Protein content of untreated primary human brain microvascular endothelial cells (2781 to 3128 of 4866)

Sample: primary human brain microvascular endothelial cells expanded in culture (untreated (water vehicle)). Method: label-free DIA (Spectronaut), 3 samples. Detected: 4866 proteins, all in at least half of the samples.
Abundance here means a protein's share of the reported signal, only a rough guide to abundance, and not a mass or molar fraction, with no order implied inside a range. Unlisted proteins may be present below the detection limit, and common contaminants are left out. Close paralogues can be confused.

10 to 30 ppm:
- AARS2, Alanine--tRNA ligase, mitochondrial
- ABHD16A, Phosphatidylserine lipase ABHD16A
- ABLIM1, Actin-binding LIM protein 1
- ABR, Active breakpoint cluster region-related protein
- ACAP2, Arf-GAP with coiled-coil, ANK repeat and PH domain-containing protein 2
- ACYP1, Acylphosphatase-1
- AGTRAP, Type-1 angiotensin II receptor-associated protein
- AK6, Adenylate kinase isoenzyme 6
- AKT1, RAC-alpha serine/threonine-protein kinase
- ALAD, Delta-aminolevulinic acid dehydratase
- ALG2, Alpha-1,3/1,6-mannosyltransferase ALG2
- AMDHD2, N-acetylglucosamine-6-phosphate deacetylase
- ANAPC1, Anaphase-promoting complex subunit 1
- ANAPC2, Anaphase-promoting complex subunit 2
- ANKHD1, Ankyrin repeat and KH domain-containing protein 1
- ANKLE2, Ankyrin repeat and LEM domain-containing protein 2
- AP3M2, AP-3 complex subunit mu-2
- ARAP3, Arf-GAP with Rho-GAP domain, ANK repeat and PH domain-containing protein 3
- ARGLU1, Arginine and glutamate-rich protein 1
- ARHGEF12, Rho guanine nucleotide exchange factor 12
- ARIH1, E3 ubiquitin-protein ligase ARIH1
- ARL6IP1, ADP-ribosylation factor-like protein 6-interacting protein 1
- ARMC8, Armadillo repeat-containing protein 8
- ASF1A, Histone chaperone ASF1A
- ASF1B, Histone chaperone ASF1B
- ASH2L, Set1/Ash2 histone methyltransferase complex subunit ASH2
- ASNS, Asparagine synthetase [glutamine-hydrolyzing]
- ATG4B, Cysteine protease ATG4B
- ATP6V1F, V-type proton ATPase subunit F
- ATXN2, Ataxin-2
- AUP1, Lipid droplet-regulating VLDL assembly factor AUP1
- AXL, Tyrosine-protein kinase receptor UFO
- BABAM2, BRISC and BRCA1-A complex member 2
- BCAS2, Pre-mRNA-splicing factor SPF27
- BCL2L13, Bcl-2-like protein 13
- BRAT1, Integrator complex assembly factor BRAT1
- BRCA2, Breast cancer type 2 susceptibility protein
- BRD4, Bromodomain-containing protein 4
- C12orf57, Protein C10
- C14orf159
- C19orf43
- C20orf27
- C9orf142
- CAB39, Calcium-binding protein 39
- CARHSP1, Calcium-regulated heat-stable protein 1
- CCDC58
- CCDC93, Coiled-coil domain-containing protein 93
- CCNYL1, Cyclin-Y-like protein 1
- CDC16, Cell division cycle protein 16 homolog
- CDC23, Cell division cycle protein 23 homolog
- CDC42EP1, Cdc42 effector protein 1
- CDK16, Cyclin-dependent kinase 16
- CDK7, Cyclin-dependent kinase 7
- CHAMP1, Chromosome alignment-maintaining phosphoprotein 1
- CHD2, Chromodomain-helicase-DNA-binding protein 2
- CHID1, Chitinase domain-containing protein 1
- CHMP5, Charged multivesicular body protein 5
- CHMP6, Charged multivesicular body protein 6
- CIAO1, Probable cytosolic iron-sulfur protein assembly protein CIAO1
- CISD1, CDGSH iron-sulfur domain-containing protein 1
- CLCN7, H(+)/Cl(-) exchange transporter 7
- CMAS, N-acylneuraminate cytidylyltransferase
- CNOT9, CCR4-NOT transcription complex subunit 9
- COG1, Conserved oligomeric Golgi complex subunit 1
- COL4A1, Collagen alpha-1(IV) chain
- COMMD2, COMM domain-containing protein 2
- COPS7B, COP9 signalosome complex subunit 7b
- COX7A2L, Cytochrome c oxidase subunit 7A2-like, mitochondrial
- CRAT, Carnitine O-acetyltransferase
- DAG1, Dystroglycan 1
- DAPK3, Death-associated protein kinase 3
- DCUN1D5, DCN1-like protein 5
- DDB2, DNA damage-binding protein 2
- DDRGK1, DDRGK domain-containing protein 1
- DDX18, ATP-dependent RNA helicase DDX18
- DDX24, ATP-dependent RNA helicase DDX24
- DDX50, ATP-dependent RNA helicase DDX50
- DDX54, ATP-dependent RNA helicase DDX54
- DGCR8, Microprocessor complex subunit DGCR8
- DHODH, Dihydroorotate dehydrogenase (quinone), mitochondrial
- DHRS7, Dehydrogenase/reductase SDR family member 7
- DIAPH2, Protein diaphanous homolog 2
- DIP2B, Disco-interacting protein 2 homolog B
- DNAJC19, Mitochondrial import inner membrane translocase subunit TIM14
- DPP7, Dipeptidyl peptidase 2
- DRAP1, Dr1-associated corepressor
- DSCR3
- DYNLL1, Dynein light chain 1, cytoplasmic
- EARS2, Nondiscriminating glutamyl-tRNA synthetase EARS2, mitochondrial
- EEF2K, Eukaryotic elongation factor 2 kinase
- EIF2AK4, eIF-2-alpha kinase GCN2
- EIF2B2, Translation initiation factor eIF2B subunit beta
- EMC3, ER membrane protein complex subunit 3
- EMC4, ER membrane protein complex subunit 4
- EMC6, ER membrane protein complex subunit 6
- ENY2, Transcription and mRNA export factor ENY2
- ERMP1, Endoplasmic reticulum metallopeptidase 1
- ETFDH, Electron transfer flavoprotein-ubiquinone oxidoreductase, mitochondrial
- EXOG, Nuclease EXOG, mitochondrial
- EXOSC2, Exosome complex component RRP4
- EXOSC5, Exosome complex component RRP46
- EXOSC7, Exosome complex component RRP42
- FADD, FAS-associated death domain protein
- FAF1, FAS-associated factor 1
- FAM160B1
- FAM207A
- FAM45BP
- FECH, Ferrochelatase, mitochondrial
- FKBP11, Peptidyl-prolyl cis-trans isomerase FKBP11
- FNTB, Protein farnesyltransferase subunit beta
- FSTL1, Follistatin-related protein 1
- FUT8, Alpha-(1,6)-fucosyltransferase
- GATAD2B, Transcriptional repressor p66-beta
- GHITM, Growth hormone-inducible transmembrane protein
- GINS4, DNA replication complex GINS protein SLD5
- GLMN, Glomulin
- GNPNAT1, Glucosamine 6-phosphate N-acetyltransferase
- GOSR2, Golgi SNAP receptor complex member 2
- GTF3C5, General transcription factor 3C polypeptide 5
- GTPBP1, GTP-binding protein 1
- HDAC7, Histone deacetylase 7
- HERC2, E3 ubiquitin-protein ligase HERC2
- HIKESHI, Protein Hikeshi
- IAH1, Isoamyl acetate-hydrolyzing esterase 1 homolog
- IDI1, Isopentenyl-diphosphate Delta-isomerase 1
- IFI35, Interferon-induced 35 kDa protein
- IKBKG, NF-kappa-B essential modulator
- IMP4, U3 small nucleolar ribonucleoprotein protein IMP4
- INTS13, Integrator complex subunit 13
- INTS3, Integrator complex subunit 3
- IPO8, Importin-8
- ISY1, Pre-mRNA-splicing factor ISY1 homolog
- ITPR2, Inositol 1,4,5-trisphosphate-gated calcium channel ITPR2
- ITSN2, Intersectin-2
- KIAA1468
- KIAA1524
- LAMA5, Laminin subunit alpha-5
- LAMTOR5, Ragulator complex protein LAMTOR5
- LANCL2, LanC-like protein 2
- LARP4, La-related protein 4
- LARP4B, La-related protein 4B
- LDLR, Low-density lipoprotein receptor
- LEMD3, Inner nuclear membrane protein Man1
- LPCAT4, Lysophospholipid acyltransferase LPCAT4
- LRRC57, Leucine-rich repeat-containing protein 57
- LSM4, U6 snRNA-associated Sm-like protein LSm4
- LYPLAL1, Lysophospholipase-like protein 1
- M6PR, Cation-dependent mannose-6-phosphate receptor
- MAK16, Protein MAK16 homolog
- MAP2K3, Dual specificity mitogen-activated protein kinase kinase 3
- MAP7D1, MAP7 domain-containing protein 1
- MCCC1, Methylcrotonoyl-CoA carboxylase subunit alpha, mitochondrial
- MCU, Calcium uniporter protein, mitochondrial
- MDN1, Midasin
- MED1, Mediator of RNA polymerase II transcription subunit 1
- MED15, Mediator of RNA polymerase II transcription subunit 15
- METTL26, Methyltransferase-like 26
- MFAP1, Microfibrillar-associated protein 1
- MFGE8, Lactadherin
- MFSD10, Major facilitator superfamily domain-containing protein 10
- MGAT1, Alpha-1,3-mannosyl-glycoprotein 2-beta-N-acetylglucosaminyltransferase
- MGAT2, Alpha-1,6-mannosyl-glycoprotein 2-beta-N-acetylglucosaminyltransferase
- MOB1B/MOB1A, MOB kinase activator 1B
- MPP6
- MRPL16, Large ribosomal subunit protein uL16m
- MRPL24, Large ribosomal subunit protein uL24m
- MRPL27, Large ribosomal subunit protein bL27m
- MRPL46, Large ribosomal subunit protein mL46
- MRPL48, Large ribosomal subunit protein mL48
- MRPL53, Large ribosomal subunit protein mL53
- MRPS16, Small ribosomal subunit protein bS16m
- MRPS17, Small ribosomal subunit protein uS17m
- MRPS30, Large ribosomal subunit protein mL65
- MRPS6, Small ribosomal subunit protein bS6m
- MSMO1, Methylsterol monooxygenase 1
- MTHFD2, Bifunctional methylenetetrahydrofolate dehydrogenase/cyclohydrolase, mitochondrial
- MTOR, Serine/threonine-protein kinase mTOR
- MYH14, Myosin-14
- MYO18A
- NAA20, N-alpha-acetyltransferase 20
- NADK2, NAD kinase 2, mitochondrial
- NADSYN1, Glutamine-dependent NAD(+) synthetase
- NDUFA12, NADH dehydrogenase [ubiquinone] 1 alpha subcomplex subunit 12
- NDUFS4, NADH dehydrogenase [ubiquinone] iron-sulfur protein 4, mitochondrial
- NEDD4, E3 ubiquitin-protein ligase NEDD4
- NEU1, Sialidase-1
- NEXN, Nexilin
- NFRKB, Nuclear factor related to kappa-B-binding protein
- NMD3, 60S ribosomal export protein NMD3
- NOB1, RNA-binding protein NOB1
- NOP16, Nucleolar protein 16
- NOP9, Nucleolar protein 9
- NPEPL1, Probable aminopeptidase NPEPL1
- NUDCD3, NudC domain-containing protein 3
- NUDT16L1, Tudor-interacting repair regulator protein
- NUFIP2, FMR1-interacting protein NUFIP2
- OAS3, 2'-5'-oligoadenylate synthase 3
- OSBPL3, Oxysterol-binding protein-related protein 3
- OSBPL9, Oxysterol-binding protein-related protein 9
- PAAF1, Proteasomal ATPase-associated factor 1
- PAK4, Serine/threonine-protein kinase PAK 4
- PANK4, 4'-phosphopantetheine phosphatase
- PARVB, Beta-parvin
- PBK, Lymphokine-activated killer T-cell-originated protein kinase
- PBRM1, Protein polybromo-1
- PCBP3, Poly(rC)-binding protein 3
- PCDH1, Protocadherin-1
- PCM1, Pericentriolar material 1 protein
- PDE6D, Retinal rod rhodopsin-sensitive cGMP 3',5'-cyclic phosphodiesterase subunit delta
- PDP1, [Pyruvate dehydrogenase [acetyl-transferring]]-phosphatase 1, mitochondrial
- PDXK, Pyridoxal kinase
- PHF6, PHD finger protein 6
- PIGS, GPI-anchor transamidase component PIGS
- PIK3C3, Phosphatidylinositol 3-kinase catalytic subunit type 3
- PITHD1, PITH domain-containing protein 1
- PLA2G15, Lysosomal phospholipase A and acyltransferase
- PLAUR, Urokinase plasminogen activator surface receptor
- PLPP3, Phospholipid phosphatase 3
- PLRG1, Pleiotropic regulator 1
- POGLUT1, Protein O-glucosyltransferase 1
- POGZ, Pogo transposable element with ZNF domain
- PPIL2, RING-type E3 ubiquitin-protein ligase PPIL2
- PPOX, Protoporphyrinogen oxidase
- PPP1CC, Serine/threonine-protein phosphatase PP1-gamma catalytic subunit
- PPP1R10, Serine/threonine-protein phosphatase 1 regulatory subunit 10
- PPP1R14B, Protein phosphatase 1 regulatory subunit 14B
- PPP1R8, Nuclear inhibitor of protein phosphatase 1
- PPP4R3A, Serine/threonine-protein phosphatase 4 regulatory subunit 3A
- PPP6R3, Serine/threonine-protein phosphatase 6 regulatory subunit 3
- PPWD1, Peptidylprolyl isomerase domain and WD repeat-containing protein 1
- PQBP1, Polyglutamine-binding protein 1
- PRPSAP1, Phosphoribosyl pyrophosphate synthase-associated protein 1
- PRRC1, Protein PRRC1
- PSIP1, PC4 and SFRS1-interacting protein
- PSPH, Phosphoserine phosphatase
- PTPRF, Receptor-type tyrosine-protein phosphatase F
- PTRHD1, Putative peptidyl-tRNA hydrolase PTRHD1
- PUDP, Pseudouridine-5'-phosphatase
- PUS1, Pseudouridylate synthase 1 homolog
- QSOX2, Sulfhydryl oxidase 2
- QTRT1, Queuine tRNA-ribosyltransferase catalytic subunit 1
- QTRT2, Queuine tRNA-ribosyltransferase accessory subunit 2
- RAB33B, Ras-related protein Rab-33B
- RAB9A, Ras-related protein Rab-9A
- RABEP1, Rab GTPase-binding effector protein 1
- RAD21, Double-strand-break repair protein rad21 homolog
- RAPH1, Ras-associated and pleckstrin homology domains-containing protein 1
- RASA3, Ras GTPase-activating protein 3
- RBBP7, Histone-binding protein RBBP7
- RBM27, RNA-binding protein 27
- RBM28, RNA-binding protein 28
- RBM34, RNA-binding protein 34
- RBM4B, RNA-binding protein 4B
- RBM6, RNA-binding protein 6
- RCL1, RNA 3'-terminal phosphate cyclase-like protein
- RER1, Protein RER1
- RETSAT, All-trans-retinol 13,14-reductase
- RNF126, E3 ubiquitin-protein ligase RNF126
- RNF181, E3 ubiquitin-protein ligase RNF181
- RNF20, E3 ubiquitin-protein ligase BRE1A
- RPA2, Replication protein A 32 kDa subunit
- RPA3, Replication protein A 14 kDa subunit
- RPAP1, RNA polymerase II-associated protein 1
- RPF2, Ribosome production factor 2 homolog
- RPP30, Ribonuclease P protein subunit p30
- RPS6KA4, Ribosomal protein S6 kinase alpha-4
- RRP15, RRP15-like protein
- SCAF4, SR-related and CTD-associated factor 4
- SCAMP4, Secretory carrier-associated membrane protein 4
- SCFD2, Sec1 family domain-containing protein 2
- SF3A2, Splicing factor 3A subunit 2
- SF3B5, Splicing factor 3B subunit 5
- SGSH, N-sulphoglucosamine sulphohydrolase
- SIN3A, Paired amphipathic helix protein Sin3a
- SLC35B2, Adenosine 3'-phospho 5'-phosphosulfate transporter 1
- SLC9A3R2
- SMARCD2, SWI/SNF-related matrix-associated actin-dependent regulator of chromatin subfamily D member 2
- SMTN, Smoothelin
- SNAPIN, SNARE-associated protein Snapin
- SNX15, Sorting nexin-15
- SNX18, Sorting nexin-18
- SNX4, Sorting nexin-4
- SOAT1, Sterol O-acyltransferase 1
- SPATA5
- SPECC1L, Cytospin-A
- SPRYD4, SPRY domain-containing protein 4
- SRC, Proto-oncogene tyrosine-protein kinase Src
- STARD3NL, STARD3 N-terminal-like protein
- STK10, Serine/threonine-protein kinase 10
- STRIP1, Striatin-interacting protein 1
- STRN4, Striatin-4
- STX4, Syntaxin-4
- STX8, Syntaxin-8
- SUMF1, Formylglycine-generating enzyme
- SYMPK, Symplekin
- SYNJ2, Synaptojanin-2
- SYNRG, Synergin gamma
- TAF15, TATA-binding protein-associated factor 2N
- TAP2, Antigen peptide transporter 2
- TARS2, Threonine--tRNA ligase, mitochondrial
- TAX1BP3, Tax1-binding protein 3
- TBK1, Serine/threonine-protein kinase TBK1
- TEX264, Testis-expressed protein 264
- TIMM10, Mitochondrial import inner membrane translocase subunit Tim10
- TLE4, Transducin-like enhancer protein 4
- TMEM106B, Transmembrane protein 106B
- TMEM11, Transmembrane protein 11, mitochondrial
- TMEM263, Transmembrane protein 263
- TMEM30A, Cell cycle control protein 50A
- TMEM65, Transmembrane protein 65
- TMEM97, Sigma intracellular receptor 2
- TNS1, Tensin-1
- TOR1B, Torsin-1B
- TOR4A, Torsin-4A
- TP53RK, EKC/KEOPS complex subunit TP53RK
- TRADD, Tumor necrosis factor receptor type 1-associated DEATH domain protein
- TRAPPC4, Trafficking protein particle complex subunit 4
- TRNT1, CCA tRNA nucleotidyltransferase 1, mitochondrial
- TSPAN14, Tetraspanin-14
- TSSC4, U5 small nuclear ribonucleoprotein TSSC4
- UBE2D1, Ubiquitin-conjugating enzyme E2 D1
- UBR5, E3 ubiquitin-protein ligase UBR5
- UQCC2, Ubiquinol-cytochrome c reductase complex assembly factor 2
- URB2, Unhealthy ribosome biogenesis protein 2 homolog
- USP19, Ubiquitin carboxyl-terminal hydrolase 19
- USP25, Ubiquitin carboxyl-terminal hydrolase 25
- USP8, Ubiquitin carboxyl-terminal hydrolase 8
- UTP4, U3 small nucleolar RNA-associated protein 4 homolog
- UTP6, U3 small nucleolar RNA-associated protein 6 homolog
- VAMP7, Vesicle-associated membrane protein 7
- VKORC1L1, Vitamin K epoxide reductase complex subunit 1-like protein 1
- VPS26B, Vacuolar protein sorting-associated protein 26B
- VPS36, Vacuolar protein-sorting-associated protein 36
- VPS52, Vacuolar protein sorting-associated protein 52 homolog
- VWA5A, von Willebrand factor A domain-containing protein 5A
- WASL, Actin nucleation-promoting factor WASL
- WDR5, WD repeat-containing protein 5
- WNK1, Serine/threonine-protein kinase WNK1
- XPO4, Exportin-4
- XRN1, 5'-3' exoribonuclease 1
- YIPF5, Protein YIPF5
- YTHDF1, YTH domain-containing family protein 1
- ZC3H18, Zinc finger CCCH domain-containing protein 18
- ZC3H7B, Zinc finger CCCH domain-containing protein 7B
- ZMPSTE24, CAAX prenyl protease 1 homolog
- ZNF638, Zinc finger protein 638
- ZNF766, Zinc finger protein 766
- ZW10, Centromere/kinetochore protein zw10 homolog